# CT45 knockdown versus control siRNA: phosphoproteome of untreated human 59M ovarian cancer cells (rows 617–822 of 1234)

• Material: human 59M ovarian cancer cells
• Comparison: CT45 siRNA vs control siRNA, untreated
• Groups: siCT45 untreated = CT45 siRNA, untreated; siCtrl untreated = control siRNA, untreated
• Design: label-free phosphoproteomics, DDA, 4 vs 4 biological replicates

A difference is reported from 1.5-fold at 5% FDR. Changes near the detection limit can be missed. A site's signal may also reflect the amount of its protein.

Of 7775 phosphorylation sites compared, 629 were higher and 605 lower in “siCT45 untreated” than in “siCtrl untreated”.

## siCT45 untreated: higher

| gene | site | accession | name | fold change | same direction in |
| --- | --- | --- | --- | --- | --- |
| CENPF | S3083 | P49454 | Centromere protein F | 2x | 2/2 |
| RBSN | S219 | Q9H1K0 | Rabenosyn-5 | 2x | 3/3 |
| PNN | S692 | Q9H307 | Pinin | 2x | 4/4 |
| PRP4K | S292 | Q13523 | Serine/threonine-protein kinase PRP4 homolog | 2x | 4/4 |
| VIM | S2 | P08670 | Vimentin | 2x | 4/4 |
| LMO7 | S276 and/or S280 | Q8WWI1 | LIM domain only protein 7 | 2x | 4/4 |
| MAP1B | S1438 | P46821 | Microtubule-associated protein 1B | 2x | 4/4 |
| CLASP2 | S503 and/or S507 | O75122 | CLIP-associating protein 2 | 2x | 4/4 |
| RANBP2/RGPD4/RGPD5 | T2458 | P49792 | E3 SUMO-protein ligase RanBP2 | 2x | 4/4 |
| LMNB1 | T20 and/or S23 | P20700 | Lamin-B1 | 2x | 4/4 |
| MRC2 | S1456 | Q9UBG0 | C-type mannose receptor 2 | 2x | 3/3 |
| CDC23 | S588 and/or T596 | Q9UJX2 | Cell division cycle protein 23 homolog | 2x | 4/4 |
| VIM | S51 | P08670 | Vimentin | 2x | 4/4 |
| MAP1B | S1919 | P46821 | Microtubule-associated protein 1B | 2x | 4/4 |
| HRH1 | S233 | P35367 | Histamine H1 receptor | 2x | 3/3 |
| DSG2 | S700 | Q14126 | Desmoglein-2 | 2x | 4/4 |
| TP53BP1 | S1701 and/or S1705 | Q12888 | TP53-binding protein 1 | 2x | 4/4 |
| IRF2BPL | S657 | Q9H1B7 | Probable E3 ubiquitin-protein ligase IRF2BPL | 2x | 4/4 |
| SCARF2 | S698 | Q96GP6 | Scavenger receptor class F member 2 | 2x | 4/4 |
| SRC | T37 | P12931 | Proto-oncogene tyrosine-protein kinase Src | 2x | 3/3 |
| DENND4A | S1404 and/or S1410 | Q7Z401 | C-myc promoter-binding protein | 1.9x | 3/3 |
| RIOK2 | S382 | Q9BVS4 | Serine/threonine-protein kinase RIO2 | 1.9x | 4/4 |
| SRRM2 | S1101 | Q9UQ35 | Serine/arginine repetitive matrix protein 2 | 1.9x | 4/4 |
| MLLT6 | S218 and/or S220 and/or S222 | P55198 | Protein AF-17 | 1.9x | 4/4 |
| SRRM1 | S616 | Q8IYB3 | Serine/arginine repetitive matrix protein 1 | 1.9x | 4/4 |
| PHLDB2 | S71 | Q86SQ0 | Pleckstrin homology-like domain family B member 2 | 1.9x | 4/4 |
| DNAJC1 | S479 and/or S480 | Q96KC8 | DnaJ homolog subfamily C member 1 | 1.9x | 4/4 |
| SRRM1 | S874 | Q8IYB3 | Serine/arginine repetitive matrix protein 1 | 1.9x | 4/4 |
| ZC3H13 | S875 | Q5T200 | Zinc finger CCCH domain-containing protein 13 | 1.9x | 4/4 |
| MAPRE2 | T217 | Q15555 | Microtubule-associated protein RP/EB family member 2 | 1.9x | 4/4 |
| PUM1 | S98 | Q14671 | Pumilio homolog 1 | 1.9x | 3/3 |
| MAP1B | T744 | P46821 | Microtubule-associated protein 1B | 1.9x | 4/4 |
| CEP170B | S972 | Q9Y4F5 | Centrosomal protein of 170 kDa protein B | 1.9x | 3/3 |
| ANK2 | S898 | Q01484 | Ankyrin-2 | 1.9x | 4/4 |
| ANK2 | S901 | Q01484 | Ankyrin-2 | 1.9x | 4/4 |
| CLASP2 | S463 | O75122 | CLIP-associating protein 2 | 1.9x | 4/4 |
| BLTP3A | S928 | Q6BDS2 | Bridge-like lipid transfer protein family member 3A | 1.9x | 4/4 |
| SEC62 | T155 | Q99442 | Translocation protein SEC62 | 1.9x | 4/4 |
| MAP3K4 | S1248 | Q9Y6R4 | Mitogen-activated protein kinase kinase kinase 4 | 1.9x | 3/3 |
| RACGAP1 | T606 | Q9H0H5 | Rac GTPase-activating protein 1 | 1.9x | 4/4 |
| GTSE1 | S724 | Q9NYZ3 | G2 and S phase-expressed protein 1 | 1.9x | 4/4 |
| PAK4 | S99 | O96013 | Serine/threonine-protein kinase PAK 4 | 1.9x | 3/3 |
| PRKAR1B | S83 | P31321 | cAMP-dependent protein kinase type I-beta regulatory subunit | 1.9x | 3/3 |
| MAP1B | S992 | P46821 | Microtubule-associated protein 1B | 1.9x | 4/4 |
| FRMD6 | S525 | Q96NE9 | FERM domain-containing protein 6 | 1.9x | 3/3 |
| FRMD6 | S522 | Q96NE9 | FERM domain-containing protein 6 | 1.9x | 3/3 |
| MAP1B | S1785 | P46821 | Microtubule-associated protein 1B | 1.9x | 4/4 |
| NECTIN3 | S469 | Q9NQS3 | Nectin-3 | 1.9x | 4/4 |
| SRRM2 | S1099 | Q9UQ35 | Serine/arginine repetitive matrix protein 2 | 1.9x | 4/4 |
| EIF4B | S409 | P23588 | Eukaryotic translation initiation factor 4B | 1.9x | 3/3 |
| ZYX | T270 | Q15942 | Zyxin | 1.9x | 4/4 |
| CDK12 | S343 | Q9NYV4 | Cyclin-dependent kinase 12 | 1.9x | 4/4 |
| WNK1 | S2011 | Q9H4A3 | Serine/threonine-protein kinase WNK1 | 1.9x | 4/4 |
| TNS1 | S1401 | Q9HBL0 | Tensin-1 | 1.9x | 4/4 |
| GTSE1 | S707 | Q9NYZ3 | G2 and S phase-expressed protein 1 | 1.9x | 4/4 |
| GTSE1 | S718 | Q9NYZ3 | G2 and S phase-expressed protein 1 | 1.9x | 4/4 |
| SAFB | S601 | Q15424 | Scaffold attachment factor B1 | 1.9x | 4/4 |
| TP53BP1 | S1673 | Q12888 | TP53-binding protein 1 | 1.9x | 4/4 |
| LRP12 | T655 | Q9Y561 | Low-density lipoprotein receptor-related protein 12 | 1.9x | 4/4 |
| JUNB | S259 | P17275 | Transcription factor JunB | 1.9x | 4/4 |
| ZNF185 | S453 | O15231 | Zinc finger protein 185 | 1.9x | 4/4 |
| MAP7D1 | S552 | Q3KQU3 | MAP7 domain-containing protein 1 | 1.9x | 4/4 |
| STXBP5 | S782 | Q5T5C0 | Syntaxin-binding protein 5 | 1.9x | 4/4 |
| SRRM2 | S440 | Q9UQ35 | Serine/arginine repetitive matrix protein 2 | 1.9x | 4/4 |
| SMC5 | T10 | Q8IY18 | Structural maintenance of chromosomes protein 5 | 1.9x | 4/4 |
| SRRM2 | S2071 | Q9UQ35 | Serine/arginine repetitive matrix protein 2 | 1.9x | 4/4 |
| SRRM2 | S2067 | Q9UQ35 | Serine/arginine repetitive matrix protein 2 | 1.9x | 4/4 |
| MAP7D1 | S548 | Q3KQU3 | MAP7 domain-containing protein 1 | 1.9x | 4/4 |
| SGO1 | S459 and/or S461 | Q5FBB7 | Shugoshin 1 | 1.9x | 4/4 |
| OXTR | S366 | P30559 | Oxytocin receptor | 1.9x | 4/4 |
| CHD9 | S1468 and/or S1472 | Q3L8U1 | Chromodomain-helicase-DNA-binding protein 9 | 1.9x | 4/4 |
| NUSAP1 | T349 | Q9BXS6 | Nucleolar and spindle-associated protein 1 | 1.9x | 3/3 |
| NUSAP1 | S352 | Q9BXS6 | Nucleolar and spindle-associated protein 1 | 1.9x | 3/3 |
| SNX11 | S192 and/or S194 | Q9Y5W9 | Sorting nexin-11 | 1.9x | 4/4 |
| CIBAR1 | S241 and/or S243 | A1XBS5 | CBY1-interacting BAR domain-containing protein 1 | 1.9x | 4/4 |
| OSBPL8 | S68 | Q9BZF1 | Oxysterol-binding protein-related protein 8 | 1.9x | 4/4 |
| RPS6KB1 | T444 and/or S447 | P23443 | Ribosomal protein S6 kinase beta-1 | 1.8x | 4/4 |
| PHLDB2 | S73 | Q86SQ0 | Pleckstrin homology-like domain family B member 2 | 1.8x | 4/4 |
| ZFC3H1 | S1304 | O60293 | Zinc finger C3H1 domain-containing protein | 1.8x | 4/4 |
| NECTIN3 | S465 | Q9NQS3 | Nectin-3 | 1.8x | 4/4 |
| SRRM2 | S454 | Q9UQ35 | Serine/arginine repetitive matrix protein 2 | 1.8x | 4/4 |
| MATR3 | S596 | P43243 | Matrin-3 | 1.8x | 4/4 |
| RAI14 | S317 | Q9P0K7 | Ankycorbin | 1.8x | 3/3 |
| CDK12 | S345 | Q9NYV4 | Cyclin-dependent kinase 12 | 1.8x | 4/4 |
| INCENP | S314 | Q9NQS7 | Inner centromere protein | 1.8x | 3/3 |
| ZFC3H1 | S1303 | O60293 | Zinc finger C3H1 domain-containing protein | 1.8x | 4/4 |
| FMN2 | S396 and/or S400 | Q9NZ56 | Formin-2 | 1.8x | 4/4 |
| LRP12 | S652 | Q9Y561 | Low-density lipoprotein receptor-related protein 12 | 1.8x | 4/4 |
| STXBP5 | S785 | Q5T5C0 | Syntaxin-binding protein 5 | 1.8x | 4/4 |
| APC | S2468 | P25054 | Adenomatous polyposis coli protein | 1.8x | 3/3 |
| HMGA1 | S44 | P17096 | High mobility group protein HMG-I/HMG-Y | 1.8x | 4/4 |
| VAMP4 | S88 and/or S90 | O75379 | Vesicle-associated membrane protein 4 | 1.8x | 4/4 |
| TNS1 | S1223 | Q9HBL0 | Tensin-1 | 1.8x | 4/4 |
| INCENP | S197 | Q9NQS7 | Inner centromere protein | 1.8x | 4/4 |
| ACIN1 | S210 | Q9UKV3 | Apoptotic chromatin condensation inducer in the nucleus | 1.8x | 4/4 |
| DHX29 | S192 | Q7Z478 | ATP-dependent RNA helicase DHX29 | 1.8x | 4/4 |
| RPS6 | S244 | P62753 | Small ribosomal subunit protein eS6 | 1.8x | 4/4 |
| UFD1 | S247 | Q92890 | Ubiquitin recognition factor in ER-associated degradation protein 1 | 1.8x | 4/4 |
| CGNL1 | S198 and/or S202 | Q0VF96 | Cingulin-like protein 1 | 1.8x | 4/4 |
| RPS6 | S235 | P62753 | Small ribosomal subunit protein eS6 | 1.8x | 4/4 |
| OSBPL8 | S65 | Q9BZF1 | Oxysterol-binding protein-related protein 8 | 1.8x | 4/4 |
| RIF1 | S402 and/or T409 | Q5UIP0 | Telomere-associated protein RIF1 | 1.8x | 4/4 |
| PKP4 | S273 and/or S281 | Q99569 | Plakophilin-4 | 1.8x | 4/4 |

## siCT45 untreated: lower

| symbol | residue | accession | description | fold change | same direction in |
| --- | --- | --- | --- | --- | --- |
| SLC26A6 | S752 | Q9BXS9 | Solute carrier family 26 member 6 | 1.9x | 4/4 |
| RRAD | S301 | P55042 | GTP-binding protein RAD | 1.9x | 4/4 |
| EIF4G3 | S495 | O43432 | Eukaryotic translation initiation factor 4 gamma 3 | 1.9x | 4/4 |
| PLEKHA2 | S184 | Q9HB19 | Pleckstrin homology domain-containing family A member 2 | 1.9x | 4/4 |
| WWC3 | S1051 | Q9ULE0 | Protein WWC3 | 1.9x | 2/2 |
| ARAP3 | S1473 and/or S1474 | Q8WWN8 | Arf-GAP with Rho-GAP domain, ANK repeat and PH domain-containing protein 3 | 1.9x | 4/4 |
| RRAD | S39 | P55042 | GTP-binding protein RAD | 1.9x | 4/4 |
| AHDC1 | S846 and/or S849 | Q5TGY3 | Transcription factor Gibbin | 1.9x | 4/4 |
| CHAMP1 | S507 | Q96JM3 | Chromosome alignment-maintaining phosphoprotein 1 | 1.9x | 4/4 |
| HCFC1 | S1507 | P51610 | Host cell factor 1 | 1.9x | 3/3 |
| RBMX/RBMXL1 | S221 | P38159 | RNA-binding motif protein, X chromosome | 1.9x | 4/4 |
| NUP153 | T699 | P49790 | Nuclear pore complex protein Nup153 | 1.9x | 4/4 |
| DDX27 | S23 and/or S25 | Q96GQ7 | DEAD-box helicase 27 | 1.9x | 3/3 |
| POLR2A | S1864 | P24928 | DNA-directed RNA polymerase II subunit RPB1 | 1.9x | 4/4 |
| FBRS | T428 | Q9HAH7 | Probable fibrosin-1 | 1.9x | 3/3 |
| DOCK5 | S1742 | Q9H7D0 | Dedicator of cytokinesis protein 5 | 1.9x | 4/4 |
| ACACA | S29 | Q13085 | Acetyl-CoA carboxylase 1 | 1.8x | 4/4 |
| MYO9B | S1992 | Q13459 | Unconventional myosin-IXb | 1.8x | 4/4 |
| CPD | T1370 | O75976 | Carboxypeptidase D | 1.8x | 3/3 |
| CEP41 | S363 | Q9BYV8 | Centrosomal protein of 41 kDa | 1.8x | 3/3 |
| ITPR3 | S1832 | Q14573 | Inositol 1,4,5-trisphosphate-gated calcium channel ITPR3 | 1.8x | 3/3 |
| CCNT2 | S549 | O60583 | Cyclin-T2 | 1.8x | 4/4 |
| SRSF11 | S434 | Q05519 | Serine/arginine-rich splicing factor 11 | 1.8x | 3/3 |
| ADGRL2 | S1430 | O95490 | Adhesion G protein-coupled receptor L2 | 1.8x | 4/4 |
| COPS3 | S410 | Q9UNS2 | COP9 signalosome complex subunit 3 | 1.8x | 4/4 |
| KIAA1217 | S361 | Q5T5P2 | Sickle tail protein homolog | 1.8x | 4/4 |
| CPD | T1368 | O75976 | Carboxypeptidase D | 1.8x | 3/3 |
| API5 | S464 | Q9BZZ5 | Apoptosis inhibitor 5 | 1.8x | 4/4 |
| WWC3 | T1033 | Q9ULE0 | Protein WWC3 | 1.8x | 3/3 |
| SLC26A6 | S755 | Q9BXS9 | Solute carrier family 26 member 6 | 1.8x | 4/4 |
| BRMS1 | S237 | Q9HCU9 | Breast cancer metastasis-suppressor 1 | 1.8x | 4/4 |
| TRIM2 | S428 | Q9C040 | Tripartite motif-containing protein 2 | 1.8x | 4/4 |
| ETV6 | S213 | P41212 | Transcription factor ETV6 | 1.8x | 4/4 |
| NME1 | S125 | P15531 | Nucleoside diphosphate kinase A | 1.8x | 4/4 |
| LIMA1 | S609 | Q9UHB6 | LIM domain and actin-binding protein 1 | 1.8x | 4/4 |
| YBX1 | S314 | P67809 | Y-box-binding protein 1 | 1.8x | 4/4 |
| PDCD4 | S94 | Q53EL6 | Programmed cell death protein 4 | 1.8x | 4/4 |
| KSR1 | T270 | Q8IVT5 | Kinase suppressor of Ras 1 | 1.8x | 3/3 |
| LIMA1 | S698 | Q9UHB6 | LIM domain and actin-binding protein 1 | 1.8x | 4/4 |
| PHAX | S14 and/or S16 | Q9H814 | Phosphorylated adapter RNA export protein | 1.8x | 4/4 |
| USP54 | S1531 | Q70EL1 | Ubiquitin carboxyl-terminal hydrolase 54 | 1.8x | 2/2 |
| NFKB2 | S222 | Q00653 | Nuclear factor NF-kappa-B p100 subunit | 1.8x | 4/4 |
| HDGF | S165 | P51858 | Hepatoma-derived growth factor | 1.8x | 4/4 |
| BCAR3 | S375 | O75815 | Breast cancer anti-estrogen resistance protein 3 | 1.8x | 2/2 |
| RBM17 | S222 | Q96I25 | Splicing factor 45 | 1.8x | 4/4 |
| SIPA1L2 | S1652 | Q9P2F8 | Signal-induced proliferation-associated 1-like protein 2 | 1.8x | 2/2 |
| NASP | S421 | P49321 | Nuclear autoantigenic sperm protein | 1.8x | 4/4 |
| RAB11FIP5 | S224 | Q9BXF6 | Rab11 family-interacting protein 5 | 1.8x | 2/2 |
| ASAP1 | S1027 | Q9ULH1 | Arf-GAP with SH3 domain, ANK repeat and PH domain-containing protein 1 | 1.8x | 4/4 |
| ARID1B | S1625 | Q8NFD5 | AT-rich interactive domain-containing protein 1B | 1.8x | 2/2 |
| GPATCH4 | S130 | Q5T3I0 | G patch domain-containing protein 4 | 1.8x | 4/4 |
| MTCL1 | T1417 and/or S1421 | Q9Y4B5 | Microtubule cross-linking factor 1 | 1.8x | 4/4 |
| WWC2 | T1004 | Q6AWC2 | Protein WWC2 | 1.8x | 4/4 |
| ETV3 | S139 | P41162 | ETS translocation variant 3 | 1.8x | 3/3 |
| UBA1 | S13 | P22314 | Ubiquitin-like modifier-activating enzyme 1 | 1.8x | 4/4 |
| SIK3 | S731 | Q9Y2K2 | Serine/threonine-protein kinase SIK3 | 1.8x | 3/3 |
| CIC | S1082 | Q96RK0 | Protein capicua homolog | 1.8x | 4/4 |
| FMNL3 | S174 | Q8IVF7 | Formin-like protein 3 | 1.8x | 4/4 |
| NRK | S1096 | Q7Z2Y5 | Nik-related protein kinase | 1.8x | 2/2 |
| FOXO3 | S7 and/or S12 | O43524 | Forkhead box protein O3 | 1.8x | 4/4 |
| MECP2 | S80 | P51608 | Methyl-CpG-binding protein 2 | 1.8x | 4/4 |
| PXN | S322 | P49023 | Paxillin | 1.8x | 4/4 |
| RALBP1 | S645 | Q15311 | RalA-binding protein 1 | 1.8x | 4/4 |
| MARK2 | S571 | Q7KZI7 | Serine/threonine-protein kinase MARK2 | 1.8x | 4/4 |
| PDCD4 | S457 | Q53EL6 | Programmed cell death protein 4 | 1.8x | 4/4 |
| DDX42 | S109 and/or S111 | Q86XP3 | ATP-dependent RNA helicase DDX42 | 1.8x | 4/4 |
| EIF2B5 | S544 | Q13144 | Translation initiation factor eIF2B subunit epsilon | 1.8x | 3/3 |
| PABIR1 | S37 | Q96E09 | PPP2R1A-PPP2R2A-interacting phosphatase regulator 1 | 1.8x | 3/3 |
| EIF3D | S161 | O15371 | Eukaryotic translation initiation factor 3 subunit D | 1.8x | 4/4 |
| SPAST | S245 | Q9UBP0 | Spastin | 1.8x | 4/4 |
| PNN | S347 | Q9H307 | Pinin | 1.8x | 4/4 |
| KIAA1143 | S50 | Q96AT1 | Uncharacterized protein KIAA1143 | 1.8x | 4/4 |
| ZNF687 | S1057 | Q8N1G0 | Zinc finger protein 687 | 1.8x | 3/3 |
| HMGA2 | S44 | P52926 | High mobility group protein HMGI-C | 1.8x | 4/4 |
| MYO18A | S728 | Q92614 | Unconventional myosin-XVIIIa | 1.8x | 3/3 |
| RAD23B | S160 | P54727 | UV excision repair protein RAD23 homolog B | 1.8x | 4/4 |
| ACACA | S25 | Q13085 | Acetyl-CoA carboxylase 1 | 1.8x | 3/3 |
| IRF2BP2 | S360 | Q7Z5L9 | Interferon regulatory factor 2-binding protein 2 | 1.8x | 4/4 |
| CDKN1B | S178 | P46527 | Cyclin-dependent kinase inhibitor 1B | 1.8x | 3/3 |
| SRSF10 | S106 | O75494 | Serine/arginine-rich splicing factor 10 | 1.8x | 2/2 |
| RRP1B | S458 | Q14684 | Ribosomal RNA processing protein 1 homolog B | 1.8x | 4/4 |
| CCNK | S340 | O75909 | Cyclin-K | 1.8x | 4/4 |
| CHD1 | S1098 | O14646 | Chromodomain-helicase-DNA-binding protein 1 | 1.8x | 4/4 |
| CHD1 | S1096 | O14646 | Chromodomain-helicase-DNA-binding protein 1 | 1.8x | 4/4 |
| BCL2L13 | S375 | Q9BXK5 | Bcl-2-like protein 13 | 1.8x | 4/4 |
| AKAP10 | S187 | O43572 | A-kinase anchor protein 10, mitochondrial | 1.8x | 4/4 |
| DCDC2 | S270 | Q9UHG0 | Doublecortin domain-containing protein 2 | 1.8x | 3/3 |
| ZMYND8 | S668 | Q9ULU4 | MYND-type zinc finger-containing chromatin reader ZMYND8 | 1.8x | 4/4 |
| U2SURP | S67 | O15042 | U2 snRNP-associated SURP motif-containing protein | 1.8x | 3/3 |
| EEF1D | S133 | P29692 | Elongation factor 1-delta | 1.8x | 4/4 |
| TRIM2 | S424 | Q9C040 | Tripartite motif-containing protein 2 | 1.8x | 4/4 |
| BCL2L13 | T374 | Q9BXK5 | Bcl-2-like protein 13 | 1.8x | 3/3 |
| FOXL2 | S33 | P58012 | Forkhead box protein L2 | 1.8x | 3/3 |
| XPC | S94 | Q01831 | DNA repair protein complementing XP-C cells | 1.8x | 3/3 |
| DNAJB4 | S148 | Q9UDY4 | DnaJ homolog subfamily B member 4 | 1.8x | 4/4 |
| JUND | S255 and/or S259 | P17535 | Transcription factor JunD | 1.8x | 4/4 |
| NHSL3 | S971 | Q9P206 | NHS-like protein 3 | 1.8x | 3/3 |
| TGIF2 | S2 and/or S4 | Q9GZN2 | Homeobox protein TGIF2 | 1.8x | 4/4 |
| H1-10 | S31 | Q92522 | Histone H1.10 | 1.8x | 3/3 |
| RALY | S135 | Q9UKM9 | RNA-binding protein Raly | 1.8x | 4/4 |
| WDR43 | S77 | Q15061 | WD repeat-containing protein 43 | 1.7x | 4/4 |
| TAOK1 | S421 | Q7L7X3 | Serine/threonine-protein kinase TAO1 | 1.7x | 4/4 |
| KSR1 | S311 | Q8IVT5 | Kinase suppressor of Ras 1 | 1.7x | 4/4 |